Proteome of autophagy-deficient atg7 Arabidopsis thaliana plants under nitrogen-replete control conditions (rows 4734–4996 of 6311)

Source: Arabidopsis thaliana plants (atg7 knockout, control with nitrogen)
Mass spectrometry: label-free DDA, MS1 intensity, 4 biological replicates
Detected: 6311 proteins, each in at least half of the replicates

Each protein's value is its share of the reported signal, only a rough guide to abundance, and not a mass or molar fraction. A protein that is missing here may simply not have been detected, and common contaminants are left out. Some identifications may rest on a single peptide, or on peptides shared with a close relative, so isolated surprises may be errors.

4734. FER2 – Ferritin-2, chloroplastic [Q9SRL5]; 2.6 ppm
4735. NPGR2 – Protein NPGR2 [Q66GN3]; 2.6 ppm
4736. SWEETIE – Protein SWEETIE [F4HRS2]; 2.6 ppm
4737. At5g27970 – ARM repeat superfamily protein [AT5G27970]; 2.6 ppm
4738. CNX2 – GTP 3',8-cyclase, mitochondrial [Q39055]; 2.6 ppm
4739. PDL2 – Pterin-4-alpha-carbinolamine dehydratase 2, mitochondrial [Q6QJ72]; 2.6 ppm
4740. KDSB – 3-deoxy-manno-octulosonate cytidylyltransferase, mitochondrial [Q9C920]; 2.6 ppm
4741. STL1 – Probable glycosyltransferase STELLO1 [O22943]; 2.6 ppm
4742. PRMT12 – Probable protein arginine N-methyltransferase 1.2 [O82210]; 2.6 ppm
4743. At2g28490 – Vicilin-like seed storage protein At2g28490 [Q9SK09]; 2.6 ppm
4744. RABD2C – Ras-related protein RABD2c [Q9SEH3]; 2.6 ppm
4745. UXS6 – UDP-glucuronic acid decarboxylase 6 [Q9ZV36]; 2.6 ppm
4746. At1g73650 – Steroid 5-alpha reductase C-terminal domain-containing protein [AT1G73650]; 2.6 ppm
4747. TGD2 – Protein TRIGALACTOSYLDIACYLGLYCEROL 2, chloroplastic [Q9LTR2]; 2.6 ppm
4748. CML12 – Calmodulin-like protein 12 [P25071]; 2.6 ppm
4749. TMN8 – Transmembrane 9 superfamily member 8 [F4KIB2]; 2.6 ppm
4750. WNK4 – Probable serine/threonine-protein kinase WNK4 [Q9LVL5]; 2.6 ppm
4751. LST8-1 – Target of rapamycin complex subunit LST8-1 [Q9LV27]; 2.6 ppm
4752. TAA1 – L-tryptophan--pyruvate aminotransferase 1 [Q9S7N2]; 2.6 ppm
4753. COG0212 – 5-formyltetrahydrofolate cyclo-ligase-like protein COG0212 [Q9SRE0]; 2.6 ppm
4754. AT5G65530.1 – Arabidopsis receptor-like cytoplasmic kinase AtRLCK VI_A3; 2.6 ppm
4755. At3g07460 – Transmembrane protein [AT3G07460]; 2.5 ppm
4756. CLSC5 – Probable methyltransferase At1g29790 [Q8RWB7]; 2.5 ppm
4757. At3g05170 – Phosphoglycerate mutase-like protein AT74 [Q9MAA2]; 2.5 ppm
4758. NIC1 – Nicotinamidase 1 [Q8S8F9]; 2.5 ppm
4759. AGP30 – Non-classical arabinogalactan protein 30 [P93013]; 2.5 ppm
4760. SRG1 – Protein SRG1 [Q39224]; 2.5 ppm
4761. ASK10 – SKP1-like protein 10 [Q9LSX8]; 2.5 ppm
4762. CBP60B – Calmodulin-binding protein 60 B [Q9FKL6]; 2.5 ppm
4763. At1g31850 – Probable methyltransferase PMT20 [Q9C6S7]; 2.5 ppm
4764. At1g18440 – Peptidyl-tRNA hydrolase, chloroplastic [Q8GW64]; 2.5 ppm
4765. At1g61710 – Cysteine/Histidine-rich C1 domain family protein [AT1G61710]; 2.5 ppm
4766. KUA1 – Transcription factor KUA1 [Q9LVS0]; 2.5 ppm
4767. GAUT3 – Probable galacturonosyltransferase 3 [Q0WQD2]; 2.5 ppm
4768. At4g18465 – Probable pre-mRNA-splicing factor ATP-dependent RNA helicase DEAH9 [F4JRJ6]; 2.5 ppm
4769. At2g34090 – maternal effect embryo arrest 18 [AT2G34090]; 2.5 ppm
4770. MEE40 – Pentatricopeptide repeat-containing protein At3g53700, chloroplastic [Q9LFF1]; 2.5 ppm
4771. At3g05190 – Branched-chain-amino-acid aminotransferase-like protein 1 [Q8W0Z7]; 2.5 ppm
4772. SYT5 – Synaptotagmin-5 [Q8L706]; 2.5 ppm
4773. CLPS3 – Protein CLP1 homolog [Q9SR06]; 2.5 ppm
4774. OS9 – Protein OS-9 homolog [Q8GWH3]; 2.5 ppm
4775. At3g17340 – ARM repeat superfamily protein [AT3G17340]; 2.5 ppm
4776. RLP8 – Putative receptor-like protein 8 [Q9SLI6]; 2.5 ppm
4777. RPA3B – Replication protein A 14 kDa subunit B [Q6NLG7]; 2.5 ppm
4778. TTM1 – Inorganic pyrophosphatase TTM1 [Q9C9B9]; 2.5 ppm
4779. ENGASE2 – Cytosolic endo-beta-N-acetylglucosaminidase 2 [Q9SRL4]; 2.5 ppm
4780. KOC1 – Protein KINASE OF THE OUTER CHLOROPLAST MEMBRANE 1 [Q8RWX4]; 2.5 ppm
4781. CSD3 – Superoxide dismutase [Cu-Zn] 3 [Q9FK60]; 2.5 ppm
4782. RPS15AE – Small ribosomal subunit protein uS8my [Q9M0E0]; 2.5 ppm
4783. AT4G39960.2 – DNA J protein A5; 2.5 ppm
4784. AHP5 – Histidine-containing phosphotransfer protein 5 [Q8L9T7]; 2.5 ppm
4785. UBP10 – Ubiquitin carboxyl-terminal hydrolase 10 [Q9ZSB5]; 2.5 ppm
4786. At4g09760 – Probable choline kinase 3 [Q9SZ92]; 2.5 ppm
4787. At3g55430 – glucan endo-1,3-beta-D-glucosidase [AT3G55430]; 2.5 ppm
4788. CYS3 – Cysteine proteinase inhibitor 3 [Q41906]; 2.5 ppm
4789. ECA2 – Calcium-transporting ATPase 2, endoplasmic reticulum-type [O23087]; 2.5 ppm
4790. At3g13940 – DNA binding / DNA-directed RNA polymerase [AT3G13940]; 2.5 ppm
4791. GIF2 – GRF1-interacting factor 2 [Q9MAL9]; 2.5 ppm
4792. TOZ – Protein TORMOZ EMBRYO DEFECTIVE [Q9LFE2]; 2.5 ppm
4793. At4g11790 – Uncharacterized protein AT4g11790 [AT4G11790]; 2.5 ppm
4794. ASE1 – Amidophosphoribosyltransferase 1, chloroplastic [Q9SI61]; 2.4 ppm
4795. At5g24760 – Alcohol dehydrogenase-like 6 [Q8LEB2]; 2.4 ppm
4796. AT2G45510.1 – cytochrome P450, family 704, subfamily A, polypeptide 2; 2.4 ppm
4797. CKL5 – Casein kinase 1-like protein 5 [Q9ZUP4]; 2.4 ppm
4798. RBP47C' – Polyadenylate-binding protein RBP47C' [Q9SX80]; 2.4 ppm
4799. ABCB4 – ABC transporter B family member 4 [O80725]; 2.4 ppm
4800. TPR1 – Topless-related protein 1 [Q0WV90]; 2.4 ppm
4801. CDKC-2 – Cyclin-dependent kinase C-2 [Q8W4P1]; 2.4 ppm
4802. INVD – Probable alkaline/neutral invertase D [F4I2X9]; 2.4 ppm
4803. TOPP1 – Serine/threonine-protein phosphatase PP1 isozyme 1 [P30366]; 2.4 ppm
4804. SC35 – Serine/arginine-rich splicing factor SC35 [Q9FMG4]; 2.4 ppm
4805. POT3 – Potassium transporter 3 [Q9FE38]; 2.4 ppm
4806. At1g04430 – Probable methyltransferase PMT8 [Q940J9]; 2.4 ppm
4807. At4g22490 – RCc3-like protein [AT4G22490]; 2.4 ppm
4808. MRL7L – Thioredoxin-like fold domain-containing protein MRL7L, chloroplastic [Q9SKB6]; 2.4 ppm
4809. At3g25750 – Putative F-box protein At3g25750 [Q9LS04]; 2.4 ppm
4810. AAE15 – Long-chain-fatty-acid--[acyl-carrier-protein] ligase AEE15, chloroplastic [Q8W471]; 2.4 ppm
4811. CLC-A – Chloride channel protein CLC-a [P92941]; 2.4 ppm
4812. At2g21590 – Probable glucose-1-phosphate adenylyltransferase large subunit, chloroplastic [Q9SIK1]; 2.4 ppm
4813. AT1G54380.1; 2.4 ppm
4814. At4g00780 – MATH domain-containing protein [AT4G00780]; 2.4 ppm
4815. MGH3 – Histone H3-like 2 [Q9FXI7]; 2.4 ppm
4816. TIK – TIR domain-containing protein [Q0WSX8]; 2.4 ppm
4817. PP2A8 – Protein PHLOEM PROTEIN 2-LIKE A8 [Q9FHE9]; 2.4 ppm
4818. RBL15 – Rhomboid-like protein 15 [Q8LB17]; 2.4 ppm
4819. HIPL2 – HIPL2 protein [Q94F08]; 2.4 ppm
4820. At5g45590 – (thale cress) hypothetical protein [AT5G45590]; 2.4 ppm
4821. MPH1 – Protein MAINTENANCE OF PSII UNDER HIGH LIGHT 1 [Q9FL44]; 2.4 ppm
4822. AIR3 – Subtilisin-like protease SBT5.3 [Q9ZSP5]; 2.4 ppm
4823. At4g32590 – 2Fe-2S ferredoxin-type domain-containing protein [AT4G32590]; 2.4 ppm
4824. At5g59140 – Elongin-C [AT5G59140]; 2.4 ppm
4825. UGT72D1 – UDP-glycosyltransferase 72D1 [Q9ZU72]; 2.3 ppm
4826. At3g25290 – Cytochrome b561 and DOMON domain-containing protein At3g25290 [Q9LSE7]; 2.3 ppm
4827. DGAT3 – Diacylglycerol O-acyltransferase 3 [Q9C5W0]; 2.3 ppm
4828. At3g55160 – Thyroid Adenoma Associated [AT3G55160]; 2.3 ppm
4829. AT1G70490.2; 2.3 ppm
4830. COBL7 – COBRA-like protein 7 [Q8GZ17]; 2.3 ppm
4831. KPHMT1 – 3-methyl-2-oxobutanoate hydroxymethyltransferase 1, mitochondrial [O82357]; 2.3 ppm
4832. At4g11060 – Single-stranded DNA-binding protein, mitochondrial [Q84J78]; 2.3 ppm
4833. At3g13224 – RNA-binding glycine-rich protein D3 [AT3G13224]; 2.3 ppm
4834. ERF1B – Ethylene-responsive transcription factor 1B [Q8LDC8]; 2.3 ppm
4835. At5g14170 – SWI/SNF complex component SNF12 homolog [Q9FMT4]; 2.3 ppm
4836. MEE14 – CCG-binding protein 1 [Q9XIM0]; 2.3 ppm
4837. PSAK – Photosystem I reaction center subunit psaK, chloroplastic [Q9SUI5]; 2.3 ppm
4838. At1g69680 – (thale cress) hypothetical protein [AT1G69680]; 2.3 ppm
4839. FTSH10 – ATP-dependent zinc metalloprotease FTSH 10, mitochondrial [Q8VZI8]; 2.3 ppm
4840. At1g02360 – Glycoside hydrolase family 19 catalytic domain-containing protein [AT1G02360]; 2.3 ppm
4841. SWO1 – Protein SWOLLEN 1 [F4JP43]; 2.3 ppm
4842. BIG4 – Brefeldin A-inhibited guanine nucleotide-exchange protein 4 [F4JN05]; 2.3 ppm
4843. GGT1 – Glutathione hydrolase 1 [Q8VYW6]; 2.3 ppm
4844. At5g10770 – Aspartyl protease family protein At5g10770 [Q8S9J6]; 2.3 ppm
4845. At1g68110 – Putative clathrin assembly protein At1g68110 [Q9C9X5]; 2.3 ppm
4846. SRK2G – Serine/threonine-protein kinase SRK2G [P43292]; 2.3 ppm
4847. At1g19880 – PLASTICITY OF ROSETTE TO NITROGEN 1 [AT1G19880]; 2.3 ppm
4848. LSM1B – Sm-like protein LSM1B [Q8LFL8]; 2.3 ppm
4849. At1g15480 – Pentatricopeptide repeat-containing protein At1g15480, mitochondrial [Q9XI21]; 2.3 ppm
4850. At1g64760 – Glucan endo-1,3-beta-glucosidase 8 [Q6NKW9]; 2.3 ppm
4851. At2g12190 – Cytochrome P450 superfamily protein [AT2G12190]; 2.3 ppm
4852. AGM1 – Arabinogalactan O-methyltransferase 1 [Q9C7F9]; 2.3 ppm
4853. At2g31240 – Putative kinesin light chain [AT2G31240]; 2.3 ppm
4854. AT3G57000.1; 2.3 ppm
4855. WAV2 – Alpha/beta hydrolase domain-containing protein WAV2 [Q8RXP6]; 2.3 ppm
4856. At4g11270 – Uncharacterized protein At4g11270 [AT4G11270]; 2.3 ppm
4857. At2g40800 – AtTim21-like 1 [AT2G40800]; 2.3 ppm
4858. ISA2 – Isoamylase 2, chloroplastic [Q8L735]; 2.3 ppm
4859. NRPA1 – DNA-directed RNA polymerase I subunit 1 [Q9SVY0]; 2.3 ppm
4860. At5g02590 – Tetratricopeptide repeat (TPR)-like superfamily protein [AT5G02590]; 2.3 ppm
4861. KIN13A – Kinesin-like protein KIN-13A [Q940B8]; 2.3 ppm
4862. CXE18 – Probable carboxylesterase 18 [Q9LT10]; 2.3 ppm
4863. GSTU22 – Glutathione S-transferase U22 [Q8GYM1]; 2.3 ppm
4864. PMP22 – Peroxisomal membrane protein PMP22 [Q9ZS51]; 2.3 ppm
4865. MRF2 – MA3 DOMAIN-CONTAINING TRANSLATION REGULATORY FACTOR 2 [O80548]; 2.3 ppm
4866. CID11 – Polyadenylate-binding protein-interacting protein 11 [Q9LPI5]; 2.3 ppm
4867. psbL – Photosystem II reaction center protein L [P60129]; 2.3 ppm
4868. BSL3 – Serine/threonine-protein phosphatase BSL3 [Q9SHS7]; 2.2 ppm
4869. SBTI1.1 – Subtilisin-like protease SBT1.1 [Q84WS0]; 2.2 ppm
4870. PHB6 – Prohibitin-6, mitochondrial [Q9SIL6]; 2.2 ppm
4871. RNR2A – Ribonucleoside-diphosphate reductase small chain A [P50651]; 2.2 ppm
4872. At5g16010 – 3-oxo-5-alpha-steroid 4-dehydrogenase family protein [AT5G16010]; 2.2 ppm
4873. FAX3 – Protein FATTY ACID EXPORT 3, chloroplastic [Q9ZVH7]; 2.2 ppm
4874. PFK2 – ATP-dependent 6-phosphofructokinase 2 [Q9FIK0]; 2.2 ppm
4875. WDL4 – Protein WVD2-like 4 [Q9SJ62]; 2.2 ppm
4876. At1g18660 – IAN9-ASSOCIATED PROTEIN1 [AT1G18660]; 2.2 ppm
4877. TIM14-3 – Mitochondrial import inner membrane translocase subunit TIM14-3 [Q9LYY2]; 2.2 ppm
4878. IQD31 – Protein IQ-DOMAIN 31 [Q8L4D8]; 2.2 ppm
4879. SBT3.5 – Subtilisin-like protease SBT3.5 [Q9MAP7]; 2.2 ppm
4880. At2g02160 – Zinc finger CCCH domain-containing protein 17 [Q9ZUM0]; 2.2 ppm
4881. CRWN3 – Protein CROWDED NUCLEI 3 [Q9CA42]; 2.2 ppm
4882. 2A6 – 1-aminocyclopropane-1-carboxylate oxidase homolog 5 [Q43383]; 2.2 ppm
4883. MCM5 – DNA replication licensing factor MCM5 [O80786]; 2.2 ppm
4884. CYS4 – Cysteine proteinase inhibitor 4 [Q84WT8]; 2.2 ppm
4885. At5g66550 – Maf-like protein [AT5G66550]; 2.2 ppm
4886. At3g20100 – cytochrome P450, family 705, subfamily A, polypeptide 19 [AT3G20100]; 2.2 ppm
4887. At2g30720 – Uncharacterized protein At2g30720 [AT2G30720]; 2.2 ppm
4888. At5g52960 – (thale cress) hypothetical protein [AT5G52960]; 2.2 ppm
4889. AT3G52660.2; 2.2 ppm
4890. At2g46000 – At2g46000 [AT2G46000]; 2.2 ppm
4891. At1g30240 – Uncharacterized protein At1g30240 [AT1G30240]; 2.2 ppm
4892. WPP1 – WPP domain-containing protein 1 [Q9FMH6]; 2.2 ppm
4893. HIPP25 – Heavy metal-associated isoprenylated plant protein 25 [O49613]; 2.2 ppm
4894. At1g78070 – Transducin/WD40 repeat-like superfamily protein [AT1G78070]; 2.2 ppm
4895. SAMC1 – S-adenosylmethionine carrier 1, chloroplastic/mitochondrial [Q94AG6]; 2.2 ppm
4896. At1g78860 – EP1-like glycoprotein 4 [Q9ZVA5]; 2.2 ppm
4897. CuAOgamma2 – Amine oxidase [copper-containing] gamma 2 [Q9M2B9]; 2.2 ppm
4898. AT3G11450.1 – ZUOTIN-RELATED FACTOR 1a, gonidialess A/Zuotin related factor A1; 2.2 ppm
4899. DHAPRD – Glycerol-3-phosphate dehydrogenase [NAD(+)] 1, chloroplastic [Q9SCX9]; 2.2 ppm
4900. At1g28600 – GDSL esterase/lipase At1g28600 [Q94F40]; 2.2 ppm
4901. At1g19110 – Inter-alpha-trypsin inhibitor heavy chain-like protein [AT1G19110]; 2.2 ppm
4902. SUVR2 – Probable inactive histone-lysine N-methyltransferase SUVR2 [Q9FNC7]; 2.2 ppm
4903. At2g35330 – PP2CA interacting RING finger protein 1 [AT2G35330]; 2.2 ppm
4904. NDB1 – External alternative NAD(P)H-ubiquinone oxidoreductase B1, mitochondrial [Q1JPL4]; 2.2 ppm
4905. HISN5A – Imidazoleglycerol-phosphate dehydratase 1, chloroplastic [P34047]; 2.2 ppm
4906. RLT1 – Homeobox-DDT domain protein RLT1 [F4HY56]; 2.1 ppm
4907. DRT100 – DNA damage-repair/toleration protein DRT100 [Q00874]; 2.1 ppm
4908. At4g10430 – TMPIT-like protein [AT4G10430]; 2.1 ppm
4909. At2g02570 – Splicing Factor 30 [AT2G02570]; 2.1 ppm
4910. At3g09890 – (thale cress) hypothetical protein [AT3G09890]; 2.1 ppm
4911. PI4KA1 – Phosphatidylinositol 4-kinase alpha 1 [Q9SXA1]; 2.1 ppm
4912. NOI4 – Protein NOI4 [O22633]; 2.1 ppm
4913. THO2 – THO complex subunit 2 [F4IAT2]; 2.1 ppm
4914. PEX14 – Peroxisomal membrane protein PEX14 [Q9FXT6]; 2.1 ppm
4915. PDIL5-4 – Protein disulfide-isomerase 5-4 [Q9T042]; 2.1 ppm
4916. At4g34290 – (thale cress) hypothetical protein [AT4G34290]; 2.1 ppm
4917. SYP121 – Syntaxin-121 [Q9ZSD4]; 2.1 ppm
4918. BAT1 – Brassinosteroid-related acyltransferase 1 [Q9SZ58]; 2.1 ppm
4919. At4g32175 – Ribosomal RNA-processing protein 40 [AT4G32175]; 2.1 ppm
4920. PAI2 – N-(5'-phosphoribosyl)anthranilate isomerase 2, chloroplastic [Q42527]; 2.1 ppm
4921. At5g64816 – Uncharacterized protein At5g64816 [Q8L8Q8]; 2.1 ppm
4922. At3g09100 – mRNA guanylyltransferase [AT3G09100]; 2.1 ppm
4923. At5g63100 – S-adenosyl-L-methionine-dependent methyltransferases superfamily protein [AT5G63100]; 2.1 ppm
4924. At2g31725 – (thale cress) hypothetical protein [AT2G31725]; 2.1 ppm
4925. At1g12930 – Exportin-1/Importin-beta-like domain-containing protein [AT1G12930]; 2.1 ppm
4926. At4g26310 – Elongation factor P (EF-P) family protein [AT4G26310]; 2.1 ppm
4927. XTH32 – Probable xyloglucan endotransglucosylase/hydrolase protein 32 [Q9SJL9]; 2.1 ppm
4928. AT1G67630.1 – DNA polymerase alpha 2, EMBRYO DEFECTIVE 2814; 2.1 ppm
4929. At5g63440 – UPF0235 protein At5g63440 [Q8GWQ6]; 2.1 ppm
4930. SYD – Chromatin structure-remodeling complex protein SYD [F4IHS2]; 2.1 ppm
4931. ICR2 – Interactor of constitutive active ROPs 2, chloroplastic [Q9ZQC5]; 2.1 ppm
4932. PMI2 – Mannose-6-phosphate isomerase 2 [Q9FZH5]; 2.1 ppm
4933. ATO – Splicing factor SF3a60 homolog [Q9FG01]; 2.1 ppm
4934. GCP3 – Gamma-tubulin complex component 3 [Q9FG37]; 2.1 ppm
4935. At1g52780 – RING-type E3 ubiquitin transferase [AT1G52780]; 2.1 ppm
4936. At1g48460 – Uncharacterized protein [AT1G48460]; 2.1 ppm
4937. At3g27230 – At3g27230 [AT3G27230]; 2.1 ppm
4938. URM1-1 – Ubiquitin-related modifier 1 homolog 1 [A0MDQ1]; 2.1 ppm
4939. LACS2 – Long chain acyl-CoA synthetase 2 [Q9XIA9]; 2.1 ppm
4940. RABA5B – Ras-related protein RABA5b [Q9SRS5]; 2.1 ppm
4941. AAH – Allantoate deiminase [O49434]; 2.1 ppm
4942. PRS1 – Ribose-phosphate pyrophosphokinase 1, chloroplastic [Q42581]; 2.1 ppm
4943. VPS37-1 – Vacuolar protein-sorting-associated protein 37 homolog 1 [Q9SCP9]; 2.1 ppm
4944. PCO3 – Plant cysteine oxidase 3 [Q1G3U6]; 2 ppm
4945. AE7 – Protein AE7 [Q9C9G6]; 2 ppm
4946. THY-2 – Bifunctional dihydrofolate reductase-thymidylate synthase 2 [Q05763]; 2 ppm
4947. PER15 – Peroxidase 15 [Q9SI16]; 2 ppm
4948. At4g17960 – (thale cress) hypothetical protein [AT4G17960]; 2 ppm
4949. CEN – Protein CENTRORADIALIS-like [Q9ZNV5]; 2 ppm
4950. ELP4 – Elongator complex protein 4 [Q9C778]; 2 ppm
4951. VAMP727 – Vesicle-associated membrane protein 727 [Q9M376]; 2 ppm
4952. LON2 – Lon protease homolog 2, peroxisomal [O64948]; 2 ppm
4953. At1g78010 – TrmE-type G domain-containing protein [AT1G78010]; 2 ppm
4954. ADT3 – Arogenate dehydratase 3, chloroplastic [Q9ZUY3]; 2 ppm
4955. COG8 – Conserved oligomeric Golgi complex subunit 8 [Q84K25]; 2 ppm
4956. At1g48200 – At1g48200 [AT1G48200]; 2 ppm
4957. PPX1 – Serine/threonine-protein phosphatase PP-X isozyme 1 [P48529]; 2 ppm
4958. SIA1 – Sialyltransferase-like protein 1 [Q8VZJ0]; 2 ppm
4959. AT4G16330.2; 2 ppm
4960. At5g11500 – NFACT RNA-binding domain-containing protein [AT5G11500]; 2 ppm
4961. At1g43900 – Probable protein phosphatase 2C 11 [Q8VZN9]; 2 ppm
4962. At3g12180 – Protein cornichon homolog 1 [Q9C7D7]; 2 ppm
4963. At1g25520 – GDT1-like protein 4 [Q9C6M1]; 2 ppm
4964. At3g12345 – (thale cress) hypothetical protein [AT3G12345]; 2 ppm
4965. WSD7 – Wax ester synthase/diacylglycerol acyltransferase 7 [Q94CK0]; 2 ppm
4966. RH28 – DEAD-box ATP-dependent RNA helicase 28 [Q9ZRZ8]; 2 ppm
4967. At2g34460 – Uncharacterized protein At2g34460, chloroplastic [Q8H124]; 2 ppm
4968. AT4G02850.1 – D-amino acid racemase1; 2 ppm
4969. At3g48380 – Probable Ufm1-specific protease [Q9STL8]; 2 ppm
4970. PPA3 – Soluble inorganic pyrophosphatase 3 [O82793]; 2 ppm
4971. TOC132 – Translocase of chloroplast 132, chloroplastic [Q9SLF3]; 2 ppm
4972. At5g55125 – Ribosomal protein L31 [AT5G55125]; 2 ppm
4973. At2g14390 – Uncharacterized protein At2g14390 [AT2G14390]; 2 ppm
4974. MAG2 – RINT1-like protein MAG2 [Q9STU3]; 2 ppm
4975. AMSH3 – AMSH-like ubiquitin thioesterase 3 [Q5PNU3]; 2 ppm
4976. CYP714A2 – Cytochrome P450 714A2 [Q6NKZ8]; 2 ppm
4977. AT5G17170.1 – enhancer of sos3-1; 2 ppm
4978. GSTF11 – Glutathione S-transferase F11 [Q96324]; 2 ppm
4979. GPX5 – Probable glutathione peroxidase 5 [Q9LYB4]; 2 ppm
4980. RNL – tRNA ligase 1 [Q0WL81]; 2 ppm
4981. PAP27 – Probable inactive purple acid phosphatase 27 [Q5MAU8]; 2 ppm
4982. At2g39270 – Probable adenylate kinase 6, chloroplastic [Q84JF7]; 2 ppm
4983. At3g52155 – Uncharacterized protein At3g52155, chloroplastic [Q94BY1]; 2 ppm
4984. TOM20-4 – Mitochondrial import receptor subunit TOM20-4 [P82805]; 2 ppm
4985. At5g42765 – Uncharacterized protein [AT5G42765]; 2 ppm
4986. At1g47380 – Probable protein phosphatase 2C 12 [Q9FX08]; 2 ppm
4987. BGLU30 – Beta-glucosidase 30 [Q9M1C9]; 2 ppm
4988. ETFQO – Electron transfer flavoprotein-ubiquinone oxidoreductase, mitochondrial [O22854]; 2 ppm
4989. VSR3 – Vacuolar-sorting receptor 3 [O80977]; 2 ppm
4990. At5g48840 – Pantoate--beta-alanine ligase [Q9FKB3]; 1.9 ppm
4991. At3g59500 – Integral membrane HRF1 family protein [AT3G59500]; 1.9 ppm
4992. WHY2 – Single-stranded DNA-binding protein WHY2, mitochondrial [Q8VYF7]; 1.9 ppm
4993. RH52 – DEAD-box ATP-dependent RNA helicase 52 [Q9M2F9]; 1.9 ppm
4994. MYOB1 – Myosin-binding protein 1 [F4HXQ7]; 1.9 ppm
4995. SH3P1 – SH3 domain-containing protein 1 [Q9C865]; 1.9 ppm
4996. NPY3 – Phototropic-responsive NPH3 family protein NPY3 [Q9FN09]; 1.9 ppm